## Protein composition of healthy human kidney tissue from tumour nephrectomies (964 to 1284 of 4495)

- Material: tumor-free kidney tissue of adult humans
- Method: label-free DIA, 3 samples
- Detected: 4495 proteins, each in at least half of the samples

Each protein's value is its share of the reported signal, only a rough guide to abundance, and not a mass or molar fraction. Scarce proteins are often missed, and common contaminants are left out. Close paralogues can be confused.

- C7 (Complement component C7) — 170 ppm
- TXNRD1 (Thioredoxin reductase 1, cytoplasmic) — 170 ppm
- PRKCA (Protein kinase C alpha type) — 170 ppm
- PRPSAP2 (Phosphoribosyl pyrophosphate synthase-associated protein 2) — 170 ppm
- HSPA4 (Heat shock 70 kDa protein 4) — 170 ppm
- GLYATL1 (Glycine N-acyltransferase-like protein 1) — 170 ppm
- PICALM (Phosphatidylinositol-binding clathrin assembly protein) — 170 ppm
- SCRN2 (Secernin-2) — 170 ppm
- GFUS (GDP-L-fucose synthase) — 170 ppm
- APOA4 (Apolipoprotein A-IV) — 170 ppm
- PSMC6 (26S proteasome regulatory subunit 10B) — 170 ppm
- PRKDC (DNA-dependent protein kinase catalytic subunit) — 170 ppm
- KTN1 (Kinectin) — 170 ppm
- GNS (N-acetylglucosamine-6-sulfatase) — 170 ppm
- OCIAD1 (OCIA domain-containing protein 1) — 170 ppm
- LIN7C (Protein lin-7 homolog C) — 170 ppm
- KMO (Kynurenine 3-monooxygenase) — 170 ppm
- TRIM28 (Transcription intermediary factor 1-beta) — 170 ppm
- CPNE3 (Copine-3) — 170 ppm
- AMACR (Alpha-methylacyl-CoA racemase) — 170 ppm
- DNM2 (Dynamin-2) — 170 ppm
- HSD17B8 ((3R)-3-hydroxyacyl-CoA dehydrogenase) — 170 ppm
- SMS (Spermine synthase) — 170 ppm
- SARS1 (Serine--tRNA ligase, cytoplasmic) — 170 ppm
- CAD (Multifunctional protein CAD) — 170 ppm
- EPS8L2 (Epidermal growth factor receptor kinase substrate 8-like protein 2) — 160 ppm
- SLC3A1 (Amino acid transporter heavy chain SLC3A1) — 160 ppm
- SERPINH1 (Serpin H1) — 160 ppm
- EPB41L3 (Band 4.1-like protein 3) — 160 ppm
- U2AF2 (Splicing factor U2AF 65 kDa subunit) — 160 ppm
- MYO1D (Unconventional myosin-Id) — 160 ppm
- GLDC (Glycine dehydrogenase (decarboxylating), mitochondrial) — 160 ppm
- USP14 (Ubiquitin carboxyl-terminal hydrolase 14) — 160 ppm
- HNRNPF (Heterogeneous nuclear ribonucleoprotein F) — 160 ppm
- PSMB5 (Proteasome subunit beta type-5) — 160 ppm
- RPS2 (Small ribosomal subunit protein uS5) — 160 ppm
- CDIPT (CDP-diacylglycerol--inositol 3-phosphatidyltransferase) — 160 ppm
- FARP1 (FERM, ARHGEF and pleckstrin domain-containing protein 1) — 160 ppm
- DTYMK (Thymidylate kinase) — 160 ppm
- CD47 (Leukocyte surface antigen CD47) — 160 ppm
- NSF (Vesicle-fusing ATPase) — 160 ppm
- EHD2 (EH domain-containing protein 2) — 160 ppm
- CRAT (Carnitine O-acetyltransferase) — 160 ppm
- FECH (Ferrochelatase, mitochondrial) — 160 ppm
- MPC2 (Mitochondrial pyruvate carrier 2) — 160 ppm
- TP53I3 (Quinone oxidoreductase PIG3) — 160 ppm
- ANXA3 (Annexin A3) — 160 ppm
- EIF3A (Eukaryotic translation initiation factor 3 subunit A) — 160 ppm
- FXYD2 (Sodium/potassium-transporting ATPase subunit gamma) — 160 ppm
- HKDC1 (Hexokinase HKDC1) — 160 ppm
- CAPZA1 (F-actin-capping protein subunit alpha-1) — 160 ppm
- PSMC5 (26S proteasome regulatory subunit 8) — 160 ppm
- ADK (Adenosine kinase) — 160 ppm
- CORO1C (Coronin-1C) — 160 ppm
- RTRAF (RNA transcription, translation and transport factor protein) — 160 ppm
- FKBP4 (Peptidyl-prolyl cis-trans isomerase FKBP4) — 160 ppm
- HLA-B (HLA class I histocompatibility antigen, B alpha chain) — 160 ppm
- ARF5 (ADP-ribosylation factor 5) — 160 ppm
- UGT1A6 (UDP-glucuronosyltransferase 1A6) — 160 ppm
- IGHG2 (Immunoglobulin heavy constant gamma 2) — 160 ppm
- COASY (Bifunctional coenzyme A synthase) — 160 ppm
- GBE1 (1,4-alpha-glucan-branching enzyme) — 160 ppm
- CRIP1 (Cysteine-rich protein 1) — 160 ppm
- OTUB1 (Ubiquitin thioesterase OTUB1) — 160 ppm
- IBA57 (Iron-sulfur cluster assembly factor IBA57, mitochondrial) — 160 ppm
- MLEC (Malectin) — 160 ppm
- ENDOD1 (Endonuclease domain-containing 1 protein) — 160 ppm
- CPPED1 (Serine/threonine-protein phosphatase CPPED1) — 160 ppm
- SRSF6 (Serine/arginine-rich splicing factor 6) — 160 ppm
- CBR4 (3-oxoacyl-[acyl-carrier-protein] reductase) — 160 ppm
- APOD (Apolipoprotein D) — 160 ppm
- SNX27 (Sorting nexin-27) — 160 ppm
- GART (Trifunctional purine biosynthetic protein adenosine-3) — 160 ppm
- SLC2A5 (Solute carrier family 2, facilitated glucose transporter member 5) — 160 ppm
- IMPDH2 (Inosine-5'-monophosphate dehydrogenase 2) — 160 ppm
- EIF3B (Eukaryotic translation initiation factor 3 subunit B) — 160 ppm
- ACSS1 (Acetyl-coenzyme A synthetase 2-like, mitochondrial) — 160 ppm
- PPCS (Phosphopantothenate--cysteine ligase) — 160 ppm
- SFXN3 (Sideroflexin-3) — 150 ppm
- NDUFA11 (NADH dehydrogenase [ubiquinone] 1 alpha subcomplex subunit 11) — 150 ppm
- QARS1 (Glutamine--tRNA ligase) — 150 ppm
- LCP1 (Plastin-2) — 150 ppm
- APOOL (MICOS complex subunit MIC27) — 150 ppm
- SLC44A2 (Choline transporter-like protein 2) — 150 ppm
- MCTS1 (Malignant T-cell-amplified sequence 1) — 150 ppm
- GAA (Lysosomal alpha-glucosidase) — 150 ppm
- ARPC5 (Actin-related protein 2/3 complex subunit 5) — 150 ppm
- RBKS (Ribokinase) — 150 ppm
- SCLY (Selenocysteine lyase) — 150 ppm
- PSMB2 (Proteasome subunit beta type-2) — 150 ppm
- SLIRP (SRA stem-loop-interacting RNA-binding protein, mitochondrial) — 150 ppm
- PSMD12 (26S proteasome non-ATPase regulatory subunit 12) — 150 ppm
- SPR (Sepiapterin reductase) — 150 ppm
- PSMD11 (26S proteasome non-ATPase regulatory subunit 11) — 150 ppm
- AHCYL1 (S-adenosylhomocysteine hydrolase-like protein 1) — 150 ppm
- TFAM (Transcription factor A, mitochondrial) — 150 ppm
- SCAMP2 (Secretory carrier-associated membrane protein 2) — 150 ppm
- MARS1 (Methionine--tRNA ligase, cytoplasmic) — 150 ppm
- IGHG3 (Immunoglobulin heavy constant gamma 3) — 150 ppm
- NDUFB9 (NADH dehydrogenase [ubiquinone] 1 beta subcomplex subunit 9) — 150 ppm
- AARS1 (Alanine--tRNA ligase, cytoplasmic) — 150 ppm
- CMPK1 (UMP-CMP kinase) — 150 ppm
- CAPNS1 (Calpain small subunit 1) — 150 ppm
- SAMM50 (Sorting and assembly machinery component 50 homolog) — 150 ppm
- RARS1 (Arginine--tRNA ligase, cytoplasmic) — 150 ppm
- AKAP12 (A-kinase anchor protein 12) — 150 ppm
- MIOX (Inositol oxygenase) — 150 ppm
- RPS10 (Small ribosomal subunit protein eS10) — 150 ppm
- FDXR (NADPH:adrenodoxin oxidoreductase, mitochondrial) — 150 ppm
- SARNP (SAP domain-containing ribonucleoprotein) — 150 ppm
- RALY (RNA-binding protein Raly) — 150 ppm
- YWHAB (14-3-3 protein beta/alpha) — 150 ppm
- VPS26A (Vacuolar protein sorting-associated protein 26A) — 150 ppm
- RBMX (RNA-binding motif protein, X chromosome) — 150 ppm
- PCMT1 (Protein-L-isoaspartate(D-aspartate) O-methyltransferase) — 150 ppm
- AFM (Afamin) — 150 ppm
- PSMD5 (26S proteasome non-ATPase regulatory subunit 5) — 150 ppm
- APOH (Beta-2-glycoprotein 1) — 150 ppm
- COPE (Coatomer subunit epsilon) — 150 ppm
- LRRC47 (Leucine-rich repeat-containing protein 47) — 150 ppm
- FBL (rRNA 2'-O-methyltransferase fibrillarin) — 150 ppm
- DNAJC8 (DnaJ homolog subfamily C member 8) — 150 ppm
- STOM (Stomatin) — 150 ppm
- RABL6 (Rab-like protein 6) — 150 ppm
- PHYH (Phytanoyl-CoA dioxygenase, peroxisomal) — 150 ppm
- SORBS3 (Vinexin) — 150 ppm
- ACTR1A (Alpha-centractin) — 150 ppm
- NPL (N-acetylneuraminate lyase) — 150 ppm
- ABCB1 (ATP-dependent translocase ABCB1) — 150 ppm
- MATR3 (Matrin-3) — 150 ppm
- HBD (Hemoglobin subunit delta) — 150 ppm
- MRPS34 (Small ribosomal subunit protein mS34) — 150 ppm
- ACOX2 (Peroxisomal acyl-coenzyme A oxidase 2) — 150 ppm
- AIMP1 (Aminoacyl tRNA synthase complex-interacting multifunctional protein 1) — 150 ppm
- GPD1L (Glycerol-3-phosphate dehydrogenase 1-like protein) — 150 ppm
- ORM1 (Alpha-1-acid glycoprotein 1) — 150 ppm
- MOCS1 (Molybdenum cofactor biosynthesis protein 1) — 150 ppm
- FBLN1 (Fibulin-1) — 150 ppm
- CAVIN1 (Caveolae-associated protein 1) — 150 ppm
- CLYBL (Citramalyl-CoA lyase, mitochondrial) — 140 ppm
- ABCD3 (ATP-binding cassette sub-family D member 3) — 140 ppm
- SF3B2 (Splicing factor 3B subunit 2) — 140 ppm
- NME1 (Nucleoside diphosphate kinase A) — 140 ppm
- PAFAH1B2 (Platelet-activating factor acetylhydrolase IB subunit alpha2) — 140 ppm
- REEP6 (Receptor expression-enhancing protein 6) — 140 ppm
- EIF4A2 (Eukaryotic initiation factor 4A-II) — 140 ppm
- HSD17B11 (Estradiol 17-beta-dehydrogenase 11) — 140 ppm
- SLC35A4 (SLC35A4 upstream open reading frame protein) — 140 ppm
- EIF3L (Eukaryotic translation initiation factor 3 subunit L) — 140 ppm
- PAK2 (Serine/threonine-protein kinase PAK 2) — 140 ppm
- CALU (Calumenin) — 140 ppm
- CISD2 (CDGSH iron-sulfur domain-containing protein 2) — 140 ppm
- ATP6AP1 (V-type proton ATPase subunit S1) — 140 ppm
- LMAN2 (Vesicular integral-membrane protein VIP36) — 140 ppm
- KBTBD11 (Kelch repeat and BTB domain-containing protein 11) — 140 ppm
- NT5C (5'(3')-deoxyribonucleotidase, cytosolic type) — 140 ppm
- OPA1 (Dynamin-like GTPase OPA1, mitochondrial) — 140 ppm
- HMGN1 (Non-histone chromosomal protein HMG-14) — 140 ppm
- MYG1 (MYG1 exonuclease) — 140 ppm
- CD2AP (CD2-associated protein) — 140 ppm
- SUGCT (Succinyl-CoA:glutarate CoA-transferase) — 140 ppm
- ERLIN2 (Erlin-2) — 140 ppm
- NHERF2 (Na(+)/H(+) exchange regulatory cofactor NHE-RF2) — 140 ppm
- MAPK3 (Mitogen-activated protein kinase 3) — 140 ppm
- LARS1 (Leucine--tRNA ligase, cytoplasmic) — 140 ppm
- DNAJC11 (DnaJ homolog subfamily C member 11) — 140 ppm
- FDX1 (Adrenodoxin, mitochondrial) — 140 ppm
- FMO4 (Dimethylaniline monooxygenase [N-oxide-forming] 4) — 140 ppm
- PSMD2 (26S proteasome non-ATPase regulatory subunit 2) — 140 ppm
- PFKL (ATP-dependent 6-phosphofructokinase, liver type) — 140 ppm
- SLC22A6 (Solute carrier family 22 member 6) — 140 ppm
- KHDRBS1 (KH domain-containing, RNA-binding, signal transduction-associated protein 1) — 140 ppm
- STT3A (Dolichyl-diphosphooligosaccharide--protein glycosyltransferase subunit STT3A) — 140 ppm
- SHPK (Sedoheptulokinase) — 140 ppm
- USO1 (General vesicular transport factor p115) — 140 ppm
- EIF4G1 (Eukaryotic translation initiation factor 4 gamma 1) — 140 ppm
- PTGDS (Prostaglandin-H2 D-isomerase) — 140 ppm
- PSMC4 (26S proteasome regulatory subunit 6B) — 140 ppm
- MFGE8 (Lactadherin) — 140 ppm
- TXNL1 (Thioredoxin-like protein 1) — 140 ppm
- HMGB2 (High mobility group protein B2) — 140 ppm
- NTN4 (Netrin-4) — 140 ppm
- RAB10 (Ras-related protein Rab-10) — 140 ppm
- PML (Protein PML) — 140 ppm
- PTPA (Serine/threonine-protein phosphatase 2A activator) — 140 ppm
- HDAC6 (Protein deacetylase HDAC6) — 140 ppm
- HYOU1 (Hypoxia up-regulated protein 1) — 140 ppm
- AP3B1 (AP-3 complex subunit beta-1) — 140 ppm
- F2 (Prothrombin) — 140 ppm
- EML4 (Echinoderm microtubule-associated protein-like 4) — 140 ppm
- SUGT1 (Protein SGT1 homolog) — 140 ppm
- COPG1 (Coatomer subunit gamma-1) — 140 ppm
- TNXB (Tenascin-X) — 140 ppm
- TARS1 (Threonine--tRNA ligase 1, cytoplasmic) — 130 ppm
- TBCB (Tubulin-folding cofactor B) — 130 ppm
- UFL1 (E3 UFM1-protein ligase 1) — 130 ppm
- PARP1 (Poly [ADP-ribose] polymerase 1) — 130 ppm
- RNPS1 (RNA-binding protein with serine-rich domain 1) — 130 ppm
- RAB21 (Ras-related protein Rab-21) — 130 ppm
- LACTB (Serine beta-lactamase-like protein LACTB, mitochondrial) — 130 ppm
- PIGR (Polymeric immunoglobulin receptor) — 130 ppm
- ATOX1 (Copper transport protein ATOX1) — 130 ppm
- CLTB (Clathrin light chain B) — 130 ppm
- MTCH1 (Mitochondrial carrier homolog 1) — 130 ppm
- NUDC (Nuclear migration protein nudC) — 130 ppm
- OSBP (Oxysterol-binding protein 1) — 130 ppm
- TNKS1BP1 (182 kDa tankyrase-1-binding protein) — 130 ppm
- ITGA6 (Integrin alpha-6) — 130 ppm
- PSMD13 (26S proteasome non-ATPase regulatory subunit 13) — 130 ppm
- HNRNPDL (Heterogeneous nuclear ribonucleoprotein D-like) — 130 ppm
- VPS4B (Vacuolar protein sorting-associated protein 4B) — 130 ppm
- TMEM43 (Transmembrane protein 43) — 130 ppm
- GMDS (GDP-mannose 4,6 dehydratase) — 130 ppm
- PDF (Peptide deformylase, mitochondrial) — 130 ppm
- CPNE1 (Copine-1) — 130 ppm
- RPL13 (Large ribosomal subunit protein eL13) — 130 ppm
- CTSS (Cathepsin S) — 130 ppm
- RBP1 (Retinol-binding protein 1) — 130 ppm
- CKAP4 (Cytoskeleton-associated protein 4) — 130 ppm
- HNRNPR (Heterogeneous nuclear ribonucleoprotein R) — 130 ppm
- JUP (Junction plakoglobin) — 130 ppm
- SLC22A8 (Organic anion transporter 3) — 130 ppm
- RO60 (RNA-binding protein RO60) — 130 ppm
- CTSA (Lysosomal protective protein) — 130 ppm
- SNX1 (Sorting nexin-1) — 130 ppm
- PSMB7 (Proteasome subunit beta type-7) — 130 ppm
- AGK (Acylglycerol kinase, mitochondrial) — 130 ppm
- CDH6 (Cadherin-6) — 130 ppm
- SRI (Sorcin) — 130 ppm
- TMT1A (Thiol S-methyltransferase TMT1A) — 130 ppm
- DDB1 (DNA damage-binding protein 1) — 130 ppm
- CNN2 (Calponin-2) — 130 ppm
- COL4A1 (Collagen alpha-1(IV) chain) — 130 ppm
- FBLN5 (Fibulin-5) — 130 ppm
- HDLBP (Vigilin) — 130 ppm
- BUB3 (Mitotic checkpoint protein BUB3) — 130 ppm
- HAO2 (2-Hydroxyacid oxidase 2) — 130 ppm
- PAICS (Bifunctional phosphoribosylaminoimidazole carboxylase/phosphoribosylaminoimidazole succinocarboxamide synthetase) — 130 ppm
- SMIM24 (Small integral membrane protein 24) — 130 ppm
- HEBP1 (Heme-binding protein 1) — 130 ppm
- RBM8A (RNA-binding protein 8A) — 130 ppm
- RNPEP (Aminopeptidase B) — 130 ppm
- ACAD9 (Complex I assembly factor ACAD9, mitochondrial) — 130 ppm
- RELA (Transcription factor p65) — 130 ppm
- TMEM126A (Transmembrane protein 126A) — 130 ppm
- SERPINA6 (Corticosteroid-binding globulin) — 130 ppm
- BTF3L4 (Transcription factor BTF3 homolog 4) — 130 ppm
- ALYREF (THO complex subunit 4) — 130 ppm
- SLC22A5 (Organic cation/carnitine transporter 2) — 130 ppm
- NNMT (Nicotinamide N-methyltransferase) — 130 ppm
- HNRNPUL1 (Heterogeneous nuclear ribonucleoprotein U-like protein 1) — 130 ppm
- UPF1 (Regulator of nonsense transcripts 1) — 130 ppm
- MLYCD (Malonyl-CoA decarboxylase, mitochondrial) — 130 ppm
- AKR1B10 (Aldo-keto reductase family 1 member B10) — 130 ppm
- SF3B3 (Splicing factor 3B subunit 3) — 130 ppm
- RIDA (2-iminobutanoate/2-iminopropanoate deaminase) — 130 ppm
- EFHD2 (EF-hand domain-containing protein D2) — 130 ppm
- CAV1 (Caveolin-1) — 130 ppm
- SEC24C (Protein transport protein Sec24C) — 120 ppm
- PGM5 (Phosphoglucomutase-like protein 5) — 120 ppm
- CSE1L (Exportin-2) — 120 ppm
- AEBP1 (Adipocyte enhancer-binding protein 1) — 120 ppm
- PLVAP (Plasmalemma vesicle-associated protein) — 120 ppm
- HNRNPA0 (Heterogeneous nuclear ribonucleoprotein A0) — 120 ppm
- NDRG2 (Protein NDRG2) — 120 ppm
- SLC12A1 (Solute carrier family 12 member 1) — 120 ppm
- PPP1CA (Serine/threonine-protein phosphatase PP1-alpha catalytic subunit) — 120 ppm
- C4BPA (C4b-binding protein alpha chain) — 120 ppm
- RPS21 (Small ribosomal subunit protein eS21) — 120 ppm
- SYNCRIP (Heterogeneous nuclear ribonucleoprotein Q) — 120 ppm
- CD74 (HLA class II histocompatibility antigen gamma chain) — 120 ppm
- TRAPPC3 (Trafficking protein particle complex subunit 3) — 120 ppm
- GARS1 (Glycine--tRNA ligase) — 120 ppm
- PCYT2 (Ethanolamine-phosphate cytidylyltransferase) — 120 ppm
- PMVK (Phosphomevalonate kinase) — 120 ppm
- KARS1 (Lysine--tRNA ligase) — 120 ppm
- NAPA (Alpha-soluble NSF attachment protein) — 120 ppm
- PPP1R21 (Protein phosphatase 1 regulatory subunit 21) — 120 ppm
- STAT1 (Signal transducer and activator of transcription 1-alpha/beta) — 120 ppm
- TK2 (Thymidine kinase 2, mitochondrial) — 120 ppm
- RUVBL2 (RuvB-like 2) — 120 ppm
- EWSR1 (RNA-binding protein EWS) — 120 ppm
- SNRNP70 (U1 small nuclear ribonucleoprotein 70 kDa) — 120 ppm
- NDUFB8 (NADH dehydrogenase [ubiquinone] 1 beta subcomplex subunit 8, mitochondrial) — 120 ppm
- QNG1 (Queuosine 5'-phosphate N-glycosylase/hydrolase) — 120 ppm
- LGALS3BP (Galectin-3-binding protein) — 120 ppm
- SH3BGRL (Adapter SH3BGRL) — 120 ppm
- USP5 (Ubiquitin carboxyl-terminal hydrolase 5) — 120 ppm
- FMO3 (Flavin-containing monooxygenase 3) — 120 ppm
- AK1 (Adenylate kinase isoenzyme 1) — 120 ppm
- FARSB (Phenylalanine--tRNA ligase beta subunit) — 120 ppm
- CD34 (Hematopoietic progenitor cell antigen CD34) — 120 ppm
- NCKAP1 (Nck-associated protein 1) — 120 ppm
- HPRT1 (Hypoxanthine-guanine phosphoribosyltransferase) — 120 ppm
- C6 (Complement component C6) — 120 ppm
- GLB1 (Beta-galactosidase) — 120 ppm
- TMX1 (Thioredoxin-related transmembrane protein 1) — 120 ppm
- ADAM10 (Disintegrin and metalloproteinase domain-containing protein 10) — 120 ppm
- PXDN (Peroxidasin homolog) — 120 ppm
- LYPLA2 (Acyl-protein thioesterase 2) — 120 ppm
- DPYSL3 (Dihydropyrimidinase-related protein 3) — 120 ppm
- SDHD (Succinate dehydrogenase [ubiquinone] cytochrome b small subunit, mitochondrial) — 120 ppm
- SARS2 (Serine--tRNA ligase, mitochondrial) — 120 ppm
- PHF5A (PHD finger-like domain-containing protein 5A) — 120 ppm
- PTMA (Prothymosin alpha) — 120 ppm
- STXBP2 (Syntaxin-binding protein 2) — 120 ppm
- PSMD1 (26S proteasome non-ATPase regulatory subunit 1) — 120 ppm
- CHMP1B (Charged multivesicular body protein 1b) — 120 ppm
- IST1 (IST1 homolog) — 120 ppm
- VWA8 (von Willebrand factor A domain-containing protein 8) — 120 ppm
- ERGIC1 (Endoplasmic reticulum-Golgi intermediate compartment protein 1) — 120 ppm
- NAXE (NAD(P)H-hydrate epimerase) — 120 ppm
- BCLAF1 (Bcl-2-associated transcription factor 1) — 120 ppm
- G6PD (Glucose-6-phosphate 1-dehydrogenase) — 120 ppm
- OLFML3 (Olfactomedin-like protein 3) — 120 ppm
- SNX9 (Sorting nexin-9) — 120 ppm
- DPP7 (Dipeptidyl peptidase 2) — 120 ppm
- DENR (Density-regulated protein) — 120 ppm
- TMCO1 (Calcium load-activated calcium channel) — 120 ppm
- ACADL (Long-chain specific acyl-CoA dehydrogenase, mitochondrial) — 120 ppm
- RHOT2 (Mitochondrial Rho GTPase 2) — 120 ppm